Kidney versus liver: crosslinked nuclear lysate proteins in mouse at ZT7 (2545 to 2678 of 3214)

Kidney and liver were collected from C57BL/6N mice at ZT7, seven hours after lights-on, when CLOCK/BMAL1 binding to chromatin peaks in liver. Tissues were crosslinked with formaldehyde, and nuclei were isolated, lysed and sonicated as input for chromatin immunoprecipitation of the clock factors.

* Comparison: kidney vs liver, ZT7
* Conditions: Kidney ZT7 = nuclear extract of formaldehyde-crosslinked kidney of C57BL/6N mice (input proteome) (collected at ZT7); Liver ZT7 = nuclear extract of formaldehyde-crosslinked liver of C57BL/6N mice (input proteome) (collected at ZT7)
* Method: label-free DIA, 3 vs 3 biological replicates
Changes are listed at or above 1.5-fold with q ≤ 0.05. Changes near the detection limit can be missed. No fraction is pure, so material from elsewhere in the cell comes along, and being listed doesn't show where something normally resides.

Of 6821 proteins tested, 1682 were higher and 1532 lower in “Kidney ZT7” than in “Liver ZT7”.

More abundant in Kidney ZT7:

| gene name | protein id | name | fold | replicates agreeing | q |
| --- | --- | --- | --- | --- | --- |
| Icam1 | P13597 | Intercellular adhesion molecule 1 | 2x | 3/3 | 0.04 |
| Gadd45gip1 | Q9CR59 | Large ribosomal subunit protein mL64 | 2x | 3/3 | 0.003 |
| Emilin1 | Q99K41 | EMILIN-1 | 2x | 3/3 | 0.003 |
| Cyth2 | P63034 | Cytohesin-2 | 2x | 3/3 | 0.03 |
| Mid2 | Q9QUS6 | Probable E3 ubiquitin-protein ligase MID2 | 1.9x | 3/3 | 0.002 |
| Mrpl57 | Q9CQF8 | Large ribosomal subunit protein mL63 | 1.9x | 3/3 | 0.02 |
| Cbx1 | P83917 | Chromobox protein homolog 1 | 1.9x | 3/3 | 0.003 |
| Lzic | Q8K3C3 | Protein LZIC | 1.9x | 3/3 | 0.05 |
| Sdhaf4 | Q8BTE0 | Succinate dehydrogenase assembly factor 4, mitochondrial | 1.9x | 3/3 | 0.006 |
| Lypla1 | P97823 | Acyl-protein thioesterase 1 | 1.9x | 3/3 | 0.002 |
| Dctn3 | Q9Z0Y1 | Dynactin subunit 3 | 1.9x | 3/3 | 0.01 |
| Mrpl30 | Q9D7N6 | Large ribosomal subunit protein uL30m | 1.9x | 3/3 | 0.003 |
| Coq7 | P97478 | NADPH-dependent 3-demethoxyubiquinone 3-hydroxylase, mitochondrial | 1.9x | 3/3 | 0.03 |
| Arhgef7 | Q9ES28 | Rho guanine nucleotide exchange factor 7 | 1.9x | 3/3 | 0.004 |
| Mprip | P97434 | Myosin phosphatase Rho-interacting protein | 1.9x | 3/3 | 0.002 |
| Yme1l1 | O88967 | ATP-dependent zinc metalloprotease YME1L1 | 1.9x | 3/3 | 0.002 |
| Mrpl58 | Q8R035 | Large ribosomal subunit protein mL62 | 1.9x | 3/3 | 0.004 |
| Pfdn6 | Q03958 | Prefoldin subunit 6 | 1.9x | 3/3 | 0.003 |
| Mtpn | P62774 | Myotrophin | 1.9x | 3/3 | 0.006 |
| Chmp5 | Q9D7S9 | Charged multivesicular body protein 5 | 1.9x | 3/3 | 0.006 |
| Trnt1 | Q8K1J6 | CCA tRNA nucleotidyltransferase 1, mitochondrial | 1.9x | 3/3 | 0.005 |
| Mtrf1l | Q8BJU9 | Peptide chain release factor 1-like, mitochondrial | 1.9x | 3/3 | 0.01 |
| Fn3k | Q9ER35 | Fructosamine-3-kinase | 1.9x | 3/3 | 0.002 |
| Tanc1 | Q0VGY8 | Protein TANC1 | 1.9x | 3/3 | 0.01 |
| Cryzl1 | Q921W4 | Quinone oxidoreductase-like protein 1 | 1.9x | 3/3 | 0.01 |
| Rif1 | Q6PR54 | Telomere-associated protein RIF1 | 1.9x | 3/3 | 0.03 |
| Pdk2 | Q9JK42 | [Pyruvate dehydrogenase (acetyl-transferring)] kinase isozyme 2, mitochondrial | 1.9x | 3/3 | 0.03 |
| Tmod3 | Q9JHJ0 | Tropomodulin-3 | 1.9x | 3/3 | 0.004 |
| Slfn5 | Q8CBA2 | Schlafen family member 5 | 1.9x | 3/3 | 0.02 |
| Pdcd10 | Q8VE70 | Programmed cell death protein 10 | 1.9x | 3/3 | 0.01 |
| Coq10b | Q3THF9 | Coenzyme Q-binding protein COQ10 homolog B, mitochondrial | 1.9x | 3/3 | 0.01 |
| Syde1 | Q9DBZ9 | Rho GTPase-activating protein SYDE1 | 1.9x | 3/3 | 0.04 |
| Bsg | P18572 | Basigin | 1.9x | 3/3 | 0.04 |
| Lims1 | Q99JW4 | LIM and senescent cell antigen-like-containing domain protein 1 | 1.9x | 3/3 | 0.002 |
| Arfgap3 | Q9D8S3 | ADP-ribosylation factor GTPase-activating protein 3 | 1.9x | 3/3 | 0.005 |
| Dock1 | Q8BUR4 | Dedicator of cytokinesis protein 1 | 1.9x | 3/3 | 0.01 |
| Dynll1 | P63168 | Dynein light chain 1, cytoplasmic | 1.9x | 3/3 | 0.01 |
| Tmppe | D3Z286 | Transmembrane protein with metallophosphoesterase domain | 1.9x | 3/3 | 0.01 |
| Dlg4 | Q62108 | Disks large homolog 4 | 1.9x | 3/3 | 0.006 |
| Wipf2 | Q6PEV3 | WAS/WASL-interacting protein family member 2 | 1.9x | 3/3 | 0.03 |
| Rbp4 | Q00724 | Retinol-binding protein 4 | 1.9x | 3/3 | 0.007 |
| Tubb5 | P99024 | Tubulin beta-5 chain | 1.9x | 3/3 | 0.006 |
| Atp5f1c | Q91VR2 | ATP synthase F(1) complex subunit gamma, mitochondrial | 1.9x | 3/3 | 0.01 |
| Jpt2 | Q6PGH2 | Jupiter microtubule associated homolog 2 | 1.9x | 3/3 | 0.005 |
| Dctn6 | Q9WUB4 | Dynactin subunit 6 | 1.9x | 3/3 | 0.003 |
| Fam107b | Q3TGF2 | Protein FAM107B | 1.9x | 3/3 | 0.007 |
| Snx15 | Q91WE1 | Sorting nexin-15 | 1.9x | 3/3 | 0.004 |
| Dmac2 | Q9D7K5 | Distal membrane-arm assembly complex protein 2 | 1.9x | 3/3 | 0.02 |
| Nae1 | Q8VBW6 | NEDD8-activating enzyme E1 regulatory subunit | 1.9x | 3/3 | 0.03 |
| Hs1bp3 | Q3TC93 | HCLS1-binding protein 3 | 1.9x | 3/3 | 0.004 |
| Rbm38 | Q62176 | RNA-binding protein 38 | 1.9x | 3/3 | 0.02 |
| C2cd2l | Q80X80 | Phospholipid transfer protein C2CD2L | 1.9x | 3/3 | 0.006 |
| Lap3 | Q9CPY7 | Cytosol aminopeptidase | 1.9x | 3/3 | 0.007 |
| Clpp | O88696 | ATP-dependent Clp protease proteolytic subunit, mitochondrial | 1.9x | 3/3 | 0.01 |
| Fcho2 | Q3UQN2 | F-BAR domain only protein 2 | 1.9x | 3/3 | 0.002 |
| Txn | P10639 | Thioredoxin | 1.9x | 3/3 | 0.001 |
| Nceh1 | Q8BLF1 | Neutral cholesterol ester hydrolase 1 | 1.9x | 3/3 | 0.04 |
| Nrbp1 | Q99J45 | Nuclear receptor-binding protein | 1.9x | 3/3 | 0.04 |
| Endod1 | Q8C522 | Endonuclease domain-containing 1 protein | 1.9x | 3/3 | 0.01 |
| Slc22a7 | Q91WU2 | Solute carrier family 22 member 7 | 1.9x | 3/3 | 0.02 |
| Fbln2 | P37889 | Fibulin-2 | 1.9x | 3/3 | 0.04 |
| Pgp | Q8CHP8 | Glycerol-3-phosphate phosphatase | 1.9x | 3/3 | 0.003 |
| Tmed4 | Q8R1V4 | Transmembrane emp24 domain-containing protein 4 | 1.9x | 3/3 | 0.01 |
| Gnb1 | P62874 | Guanine nucleotide-binding protein G(I)/G(S)/G(T) subunit beta-1 | 1.9x | 3/3 | 0.03 |
| St13 | Q99L47 | Hsc70-interacting protein | 1.9x | 3/3 | 0.02 |
| Fbp1 | Q9QXD6 | Fructose-1,6-bisphosphatase 1 | 1.9x | 3/3 | 0.01 |
| Med30 | Q9CQI9 | Mediator of RNA polymerase II transcription subunit 30 | 1.9x | 3/3 | 0.04 |

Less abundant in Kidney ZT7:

| gene name | accession | protein name | fold | replicates agreeing | q |
| --- | --- | --- | --- | --- | --- |
| Ctr9 | Q62018 | RNA polymerase-associated protein CTR9 homolog | 1.8x | 3/3 | 0.02 |
| Mtch2 | Q791V5 | Mitochondrial carrier homolog 2 | 1.8x | 3/3 | 0.02 |
| Tcea3 | P23881 | Transcription elongation factor A protein 3 | 1.8x | 3/3 | 0.02 |
| Efl1 | Q8C0D5 | Elongation factor-like GTPase 1 | 1.8x | 3/3 | 0.01 |
| Prkd2 | Q8BZ03 | Serine/threonine-protein kinase D2 | 1.8x | 3/3 | 0.02 |
| Exosc1 | Q9DAA6 | Exosome complex component CSL4 | 1.8x | 3/3 | 0.03 |
| Tor1aip2 | Q8BYU6 | Torsin-1A-interacting protein 2 | 1.8x | 3/3 | 0.03 |
| Cnot10 | Q8BH15 | CCR4-NOT transcription complex subunit 10 | 1.8x | 3/3 | 0.006 |
| Zc3h15 | Q3TIV5 | Zinc finger CCCH domain-containing protein 15 | 1.8x | 3/3 | 0.008 |
| Copa | Q8CIE6 | Coatomer subunit alpha | 1.8x | 3/3 | 0.01 |
| Slc25a21 | Q8BZ09 | Mitochondrial 2-oxodicarboxylate carrier | 1.8x | 3/3 | 0.01 |
| Thoc5 | Q8BKT7 | THO complex subunit 5 homolog | 1.8x | 3/3 | 0.02 |
| Aimp2 | Q8R010 | Aminoacyl tRNA synthase complex-interacting multifunctional protein 2 | 1.8x | 3/3 | 0.003 |
| Gmppb | Q8BTZ7 | Mannose-1-phosphate guanylyltransferase catalytic subunit beta | 1.8x | 3/3 | 0.008 |
| Wdr70 | Q3TWF6 | WD repeat-containing protein 70 | 1.8x | 3/3 | 0.04 |
| Pym1 | Q8CHP5 | Partner of Y14 and mago | 1.8x | 3/3 | 0.009 |
| Hadhb | Q99JY0 | Trifunctional enzyme subunit beta, mitochondrial | 1.8x | 3/3 | 0.002 |
| H2-Q10 | P01898 | H-2 class I histocompatibility antigen, Q10 alpha chain | 1.8x | 3/3 | 0.006 |
| Arhgap35 | Q91YM2 | Rho GTPase-activating protein 35 | 1.8x | 3/3 | 0.004 |
| Nxf1 | Q99JX7 | Nuclear RNA export factor 1 | 1.8x | 3/3 | 0.01 |
| Eif2b2 | Q99LD9 | Translation initiation factor eIF2B subunit beta | 1.8x | 3/3 | 0.004 |
| Snrnp200 | Q6P4T2 | U5 small nuclear ribonucleoprotein 200 kDa helicase | 1.8x | 3/3 | 0.01 |
| Abhd4 | Q8VD66 | (Lyso)-N-acylphosphatidylethanolamine lipase | 1.8x | 3/3 | 0.02 |
| Itih2 | Q61703 | Inter-alpha-trypsin inhibitor heavy chain H2 | 1.8x | 3/3 | 0.002 |
| Zfyve21 | Q8VCM3 | Zinc finger FYVE domain-containing protein 21 | 1.8x | 3/3 | 0.02 |
| Pex16 | Q91XC9 | Peroxisomal membrane protein PEX16 | 1.8x | 3/3 | 0.004 |
| Notch2 | O35516 | Neurogenic locus notch homolog protein 2 | 1.8x | 3/3 | 0.03 |
| Nqo2 | Q9JI75 | Ribosyldihydronicotinamide dehydrogenase [quinone] | 1.8x | 3/3 | 0.01 |
| Ddx20 | Q9JJY4 | Probable ATP-dependent RNA helicase DDX20 | 1.8x | 3/3 | 0.01 |
| Itsn1 | Q9Z0R4 | Intersectin-1 | 1.8x | 3/3 | 0.006 |
| Adss1 | P28650 | Adenylosuccinate synthetase isozyme 1 | 1.8x | 3/3 | 0.01 |
| Copb2 | O55029 | Coatomer subunit beta' | 1.8x | 3/3 | 0.007 |
| Xpo5 | Q924C1 | Exportin-5 | 1.8x | 3/3 | 0.03 |
| Derpc | P0CG14 | Decreased expression in renal and prostate cancer protein | 1.8x | 3/3 | 0.02 |
| Setx | A2AKX3 | Probable helicase senataxin | 1.8x | 3/3 | 0.04 |
| Numb | Q9QZS3 | Protein numb homolog | 1.8x | 3/3 | 0.005 |
| Ints3 | Q7TPD0 | Integrator complex subunit 3 | 1.8x | 3/3 | 0.009 |
| Pdcd4 | Q61823 | Programmed cell death protein 4 | 1.8x | 3/3 | 0.01 |
| Fat1 | A0A087WRT4 | FAT atypical cadherin 1 | 1.8x | 3/3 | 0.02 |
| Alg14 | Q9D081 | UDP-N-acetylglucosamine transferase subunit ALG14 | 1.8x | 3/3 | 0.03 |
| Exosc2 | Q8VBV3 | Exosome complex component RRP4 | 1.8x | 3/3 | 0.03 |
| Inpp4a | Q9EPW0 | Inositol polyphosphate-4-phosphatase type I A | 1.8x | 2/2 | 0.03 |
| Exosc3 | Q7TQK4 | Exosome complex component RRP40 | 1.8x | 3/3 | 0.02 |
| Ptpn6 | P29351 | Tyrosine-protein phosphatase non-receptor type 6 | 1.8x | 3/3 | 0.005 |
| Znfx1 | Q8R151 | NFX1-type zinc finger-containing protein 1 | 1.8x | 3/3 | 0.006 |
| Haao | Q78JT3 | 3-hydroxyanthranilate 3,4-dioxygenase | 1.8x | 3/3 | 0.003 |
| Gpld1 | O70362 | Phosphatidylinositol-glycan-specific phospholipase D | 1.8x | 3/3 | 0.02 |
| Ang | P21570 | Angiogenin | 1.8x | 3/3 | 0.009 |
| Slc4a10 | Q5DTL9 | Sodium-driven chloride bicarbonate exchanger | 1.8x | 3/3 | 0.04 |
| Igfbp2 | P47877 | Insulin-like growth factor-binding protein 2 | 1.8x | 3/3 | 0.03 |
| Cdv3 | Q4VAA2 | Protein CDV3 | 1.8x | 3/3 | 0.006 |
| Nup155 | Q99P88 | Nuclear pore complex protein Nup155 | 1.8x | 3/3 | 0.006 |
| Paxbp1 | P58501 | PAX3- and PAX7-binding protein 1 | 1.7x | 3/3 | 0.005 |
| Bet1 | O35623 | BET1 homolog | 1.7x | 3/3 | 0.006 |
| Mtm1 | Q9Z2C5 | Myotubularin | 1.7x | 3/3 | 0.03 |
| Eif2b3 | B1AUN2 | Eukaryotic translation initiation factor 2B, subunit 3 | 1.7x | 3/3 | 0.006 |
| Memo1 | Q91VH6 | Protein MEMO1 | 1.7x | 3/3 | 0.01 |
| Nr2c1 | Q505F1 | Nuclear receptor subfamily 2 group C member 1 | 1.7x | 3/3 | 0.04 |
| Cmtr1 | Q9DBC3 | Cap-specific mRNA (nucleoside-2'-O-)-methyltransferase 1 | 1.7x | 3/3 | 0.01 |
| Eif2s1 | Q6ZWX6 | Eukaryotic translation initiation factor 2 subunit 1 | 1.7x | 3/3 | 0.007 |
| Rps27a | P62983 | Ubiquitin-ribosomal protein eS31 fusion protein | 1.7x | 3/3 | 0.03 |
| Gcat | O88986 | 2-amino-3-ketobutyrate coenzyme A ligase, mitochondrial | 1.7x | 3/3 | 0.01 |
| Eif3b | Q8JZQ9 | Eukaryotic translation initiation factor 3 subunit B | 1.7x | 3/3 | 0.002 |
| Cstf1 | Q99LC2 | Cleavage stimulation factor subunit 1 | 1.7x | 3/3 | 0.01 |
| Sarnp | Q9D1J3 | SAP domain-containing ribonucleoprotein | 1.7x | 3/3 | 0.05 |
| Prpf19 | Q99KP6 | Pre-mRNA-processing factor 19 | 1.7x | 3/3 | 0.007 |
| Chordc1 | Q9D1P4 | Cysteine and histidine-rich domain-containing protein 1 | 1.7x | 3/3 | 0.008 |